## Homo sapiens CMC1 (COX assembly mitochondrial protein homolog) [Q7Z7K0] (entries 1 to 200 of 401)

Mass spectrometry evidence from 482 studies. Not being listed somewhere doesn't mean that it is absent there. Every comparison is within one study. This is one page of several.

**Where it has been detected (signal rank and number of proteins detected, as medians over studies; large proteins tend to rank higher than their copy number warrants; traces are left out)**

- SK-N-BE(2) cells | #540 of 7600 (1 study)
- Flp-In T-REx 293 cells | #680 of 8300 (1 study)
- EA.hy926 cells | #690 of 7900 (2 studies, 330 to 1100)
- colon organoids | #960 of 7500 (1 study)
- T-REx-293 cells | #1100 of 8900 (1 study)
- heart | #870 of 4200 (3 studies, 790 to 1400)
- C3A cells | #810 of 3400 (1 study)
- skeletal muscle fibers | #640 of 1800 (3 studies, 420 to 800)
- SW1463 cells | #1400 of 8600 (1 study)
- soleus muscle | #1200 of 5800 (1 study)
- left ventricle | #1100 of 5000 (5 studies, 590 to 3200)
- chorionic villus | #410 of 680 (1 study)
- Flp-In 293 cells | #1400 of 7700 (1 study)
- myocardium | #1200 of 6000 (1 study)
- OMM2.5 cells | #980 of 3400 (1 study)
- teratoma | #1000 of 3400 (1 study)
- DKFZ-BT66 cells | #1300 of 5700 (1 study)
- endothelial colony forming cells | #1600 of 8300 (1 study)
- right atrial appendage | #1100 of 3900 (1 study)
- HEK293 Flp-In cells | #1600 of 8400 (1 study)
- right atrium | #1300 of 5200 (2 studies, 1100 to 1500)
- rectal cancer | #1100 of 4000 (1 study)
- MV4-11 cells | #1700 of 8400 (2 studies, 1300 to 2000)
- left atrium | #1300 of 5300 (1 study)
- PSN1 cells | #1800 of 8900 (1 study)
- CD4+ T cells | #1700 of 7700 (2 studies, 1300 to 2100)
- THP-1 macrophages | #1400 of 5200 (6 studies, 640 to 3600)
- OVCAR-3 cells | #1800 of 8700 (2 studies, 1800 to 1900)
- sensorimotor cortex | #1100 of 3200 (1 study)
- VL-17A cells | #1500 of 6100 (1 study)
- OV231 cells | #1700 of 7200 (1 study)
- HepaRG cells | #980 of 2200 (3 studies, 890 to 1400)
- PEO1 cells | #1700 of 6300 (1 study)
- skeletal muscle | #1100 of 2900 (4 studies, 410 to 1900)
- LX-2 cells | #1800 of 7300 (2 studies, 840 to 2800)
- MEG-01 cells | #1800 of 7400 (1 study)
- glioblastoma primary cells | #1200 of 3200 (1 study)
- skin-derived mast cells | #1400 of 4100 (1 study)
- hematopoietic stem cells | #1300 of 3500 (1 study)
- primary hepatocytes | #1600 of 5400 (2 studies, 1400 to 1700)
- anterior lens capsule | #1600 of 5500 (1 study)
- HEK293A cells | #1400 of 4400 (1 study)
- AML cells | #1700 of 6300 (2 studies, 1400 to 2000)
- granulosa cells | #1200 of 3100 (2 studies, 790 to 1600)
- T47D cells | #1300 of 3800 (3 studies, 1100 to 4200)
- A2780 cells | #1900 of 7300 (3 studies, 1100 to 2700)
- MD55A3 cells | #1900 of 7700 (1 study)
- LP-1 cells | #2000 of 8100 (1 study)
- liver endothelial cells | #2100 of 8400 (1 study)
- ovarian clear cell carcinoma cells | #1800 of 6100 (1 study)
- NUGC-4 cells | #1100 of 2300 (1 study)
- blood outgrowth endothelial cells | #2100 of 8300 (1 study)
- lung adenocarcinoma cells | #1900 of 7100 (2 studies, 890 to 3000)
- middle temporal gyrus | #1300 of 3200 (1 study)
- lung endothelial cells | #2100 of 8500 (1 study)
- HCC1937 cells | #1500 of 4100 (1 study)
- HK-2 cells | #1600 of 4600 (2 studies, 940 to 2200)
- heart left ventricle | #1900 of 6800 (2 studies, 1700 to 2200)
- Huh-7 Lunet cells | #1200 of 2700 (1 study)
- monocyte-derived macrophages | #1800 of 5700 (6 studies, 640 to 2900)
- kidney endothelial cells | #2300 of 8500 (1 study)
- colorectal tumor | #1900 of 6100 (3 studies, 1300 to 2800)
- brain endothelial cells | #2300 of 8500 (1 study)
- MCF10A cells | #2100 of 7400 (3 studies, 1300 to 3400)
- LNCaP cells | #1800 of 5000 (4 studies, 880 to 6100)
- Jurkat cells | #2200 of 8000 (4 studies, 780 to 2700)
- MM.1S cells | #2100 of 6800 (5 studies, 1600 to 4700)
- OPM-2 cells | #2300 of 8100 (1 study)
- HPAF-II cells | #1500 of 3400 (2 studies, 460 to 2500)
- amniotic fluid cells | #1300 of 2700 (1 study)
- iPSC-derived midbrain dopaminergic neurons | #2100 of 6800 (2 studies, 2100 to 2200)
- skin organoid epidermis | #2200 of 7100 (1 study)
- jejunal enterocytes | #2000 of 6200 (1 study)
- iPSC-derived cardiomyocytes | #2100 of 6200 (3 studies, 550 to 2100)
- kidney | #1300 of 2500 (2 studies, 1300 to 1400)
- colon goblet cells | #2200 of 6800 (1 study)
- HEK293 cells | #2300 of 7100 (20 studies, middle half 1600 to 4200)
- AC16 cells | #2200 of 6500 (2 studies, 1800 to 2700)
- HMC3 cells | #2500 of 8100 (2 studies, 2300 to 2700)
- HFF-1 cells | #2300 of 6500 (2 studies, 1900 to 2600)
- iPSC-derived astrocytes | #2200 of 6000 (2 studies, 1700 to 2600)
- OCI cells | #1500 of 2900 (1 study)
- MelJuSo cells | #2300 of 6700 (1 study)
- umbilical vein endothelial cells | #2200 of 5900 (3 studies, 2100 to 4000)
- cholangiocytes | #2500 of 7500 (1 study)
- neutrophils | #1500 of 2500 (1 study)
- KMS-34 cells | #2000 of 4700 (1 study)
- hepatocytes | #2100 of 5100 (3 studies, 1800 to 2200)
- transplanted colon organoids | #2000 of 4700 (1 study)
- MCF-7 cells | #2200 of 5300 (14 studies, middle half 1600 to 3400)
- A549 cells (Homo sapiens with Influenza A virus) | #2700 of 8600 (3 studies, 2300 to 3400)
- coronary artery endothelial cells | #1900 of 3900 (2 studies, 1600 to 2100)
- left atrial appendage | #1400 of 2200 (1 study)
- AMO-1 cells | #1900 of 3900 (2 studies, 1700 to 2100)
- induced pluripotent stem cells | #2700 of 8000 (5 studies, 1500 to 4900)
- A375 cells | #2500 of 6800 (7 studies, 1400 to 5900)
- RCC4 cells | #2400 of 6300 (1 study)
- A549 cells (Homo sapiens with Severe acute respiratory syndrome coronavirus 2) | #2400 of 6000 (2 studies)
- HUVEC | #2800 of 8500 (3 studies, 2700 to 3200)
- CD4+ CAR-T cells | #2200 of 5100 (1 study)
- imBMEP-A cells | #1800 of 3500 (1 study)
- microglia | #2600 of 7200 (1 study)
- iPSC-derived microglia | #2600 of 6500 (1 study)
- HepG2 cells | #2800 of 7800 (11 studies, middle half 1900 to 4000)
- A549 cells | #2600 of 6300 (16 studies, middle half 1800 to 3200)
- gingival fibroblasts (Homo sapiens with Human alphaherpesvirus 1) | #2300 of 5200 (1 study)
- breast | #2800 of 7300 (1 study)
- PANC-1 cells | #2900 of 7800 (3 studies, 1200 to 3000)
- dermal fibroblasts | #2500 of 5900 (5 studies, 990 to 3200)
- ovarian tumor | #2900 of 7700 (2 studies, 2100 to 3700)
- RPMI 8226 cells | #2300 of 4900 (1 study)
- lymphoma cell lines | #3100 of 9100 (1 study)
- cardiac endothelial cells | #3000 of 8400 (1 study)
- 22Rv1 cells | #2500 of 5900 (2 studies, 2300 to 2700)
- CuFi-5 cells | #2000 of 3700 (1 study)
- H4 neuroglioma cells | #2000 of 3500 (1 study)
- NB1 cells | #3100 of 8300 (2 studies, 1600 to 4600)
- pericytes (Homo sapiens with Severe acute respiratory syndrome coronavirus 2) | #2700 of 6500 (1 study)
- HSC-6 cells | #1900 of 3200 (1 study)
- macrophages | #2100 of 3900 (1 study)
- pluripotent stem cells | #2600 of 5600 (1 study)
- SCC-25 cells | #1900 of 3300 (1 study)
- HEK293T cells | #2700 of 6300 (18 studies, middle half 1500 to 3100)
- pericytes (Homo sapiens with Human immunodeficiency virus 1 with Severe acute respiratory syndrome coronavirus 2) | #2800 of 6500 (1 study)
- prostate cancer organoids | #2900 of 7100 (1 study)
- cerebral organoids | #3000 of 7300 (2 studies, 1500 to 4400)
- pancreatic neuroendocrine neoplasm | #2900 of 7000 (1 study)
- OMM2.3 cells | #2000 of 3300 (1 study)
- LS174T cells | #2100 of 3500 (1 study)
- skin fibroblasts | #2800 of 6400 (2 studies, 2600 to 3000)
- interventricular septum | #2600 of 5400 (1 study)
- AGS cells | #2600 of 5300 (3 studies)
- aortic endothelial cells | #3300 of 8600 (1 study)
- RD cells | #3200 of 7700 (2 studies, 3000 to 3300)
- liver | #2600 of 5000 (8 studies, middle half 1500 to 3000)
- colon mucosa | #2500 of 4600 (2 studies, 2100 to 2800)
- pancreatic ductal adenocarcinoma xenograft (Homo sapiens with Mus musculus) | #1900 of 2800 (1 study)
- K562 cells | #2900 of 6100 (9 studies, middle half 2100 to 3900)
- luminal progenitor cells | #2800 of 5800 (1 study)
- PC-3 cells | #3200 of 7500 (3 studies, 2300 to 4500)
- enteroids | #2900 of 6300 (1 study)
- HaCaT cells | #3500 of 9000 (2 studies, 2300 to 4800)
- THP-1 cells | #2900 of 6000 (6 studies, 1300 to 4300)
- internal thoracic artery endothelial cells | #2000 of 3000 (1 study)
- RPTEC/TERT1 cells | #2400 of 4000 (1 study)
- AC16 cells (Homo sapiens with Severe acute respiratory syndrome coronavirus 2) | #2500 of 4400 (1 study)
- cultured cancer cells | #3500 of 8300 (1 study)
- embryonic stem cells | #3400 of 8100 (4 studies, 2400 to 6100)
- KM12L4a cells | #2900 of 5600 (1 study)
- SK-N-SH cells (Homo sapiens with Severe acute respiratory syndrome coronavirus 2) | #2600 of 4600 (1 study)
- bone marrow plasma cells | #2700 of 4900 (2 studies, 2400 to 2900)
- MDA-MB-231 cells | #3000 of 6000 (12 studies, middle half 2200 to 3900)
- A549 cells (Homo sapiens with Simian adenovirus Y25 with Severe acute respiratory syndrome coronavirus 2) | #3100 of 6400 (1 study)
- HFFF2 cells (Homo sapiens with Human betaherpesvirus 5) | #3200 of 6800 (1 study)
- RPE1 cells | #2400 of 3700 (2 studies, 2000 to 2700)
- MDA-MB-468 cells | #4000 of 11000 (1 study)
- mesenchymal stem cells | #3400 of 7500 (1 study)
- cerebellum | #2400 of 3800 (1 study)
- hepatic stellate cells | #3100 of 6400 (1 study)
- BeWo b30 cells | #2500 of 4000 (1 study)
- kidney tubules | #2800 of 5000 (1 study)
- 143B cells | #2600 of 4500 (1 study)
- kidney cortex | #3100 of 6200 (1 study)
- Huh7 cells | #3400 of 7400 (7 studies, 770 to 4500)
- peripheral blood AML blasts | #3000 of 5500 (1 study)
- cerebral cortex | #2700 of 4700 (2 studies, 2100 to 3400)
- iPSC-derived dopaminergic neurons | #3700 of 8800 (1 study)
- BT-20 cells | #3100 of 6000 (2 studies, 1800 to 4400)
- LM3 cells | #2900 of 5300 (1 study)
- jejunal enteroids | #3300 of 6700 (1 study)
- mature monocyte-derived dendritic cells (Homo sapiens with human herpesvirus 2) | #2500 of 3800 (1 study)
- Huh7 cells (Homo sapiens with Severe acute respiratory syndrome coronavirus 2) | #3100 of 5900 (2 studies, 2600 to 3500)
- brain microvascular endothelial cells | #3300 of 6500 (2 studies, 3200 to 3400)
- jejunal mucosa | #3300 of 6400 (1 study)
- SW48 cells | #2400 of 3400 (1 study)
- SK-MEL-239 cells | #2800 of 4700 (1 study)
- NCI-H2030 cells | #2900 of 5000 (1 study)
- HT-29 cells | #3900 of 9100 (3 studies, 3500 to 5100)
- monocytes | #2400 of 3400 (1 study)
- pancreatic cancer cell lines | #2400 of 3500 (1 study)
- HCT116 cells | #3400 of 6700 (13 studies, middle half 2400 to 4200)
- HBEC3-KT cells | #2800 of 4600 (1 study)
- T-ALL cells | #3600 of 7500 (1 study)
- Kasumi-1 cells | #2800 of 4500 (1 study)
- monocyte-derived mature dendritic cells (Homo sapiens with Human alphaherpesvirus 1) | #2600 of 3900 (1 study)
- SUM159PT cells | #3300 of 6400 (3 studies, 1900 to 5000)
- A549-hACE2 cells (Homo sapiens with Severe acute respiratory syndrome coronavirus 2) | #3400 of 6700 (1 study)
- A549-hACE2 cells | #3400 of 6700 (1 study)
- hepatocyte spheroids | #2500 of 3700 (1 study)
- monocyte-derived mature dendritic cells (Homo sapiens with Human alphaherpesvirus 2) | #2600 of 3900 (1 study)
- peripheral blood leukemia cells | #3200 of 5600 (3 studies, 3100 to 3400)
- cardiac organoids | #3400 of 6600 (1 study)
- HepAD38 cells | #2800 of 4400 (1 study)
- liver sinusoidal endothelial cells | #3500 of 6800 (1 study)
- SW480 cells | #3900 of 8200 (4 studies, 1800 to 5000)
- N/TERT-1 keratinocytes | #3600 of 6900 (1 study)
- HT-1080 cells | #3600 of 6900 (2 studies, 1200 to 6000)
- A549-ACE2 cells | #3200 of 5400 (2 studies, 2900 to 3500)
- WM239A cells | #3700 of 7200 (1 study)
- U2OS cells | #3800 of 7800 (6 studies, 2100 to 5100)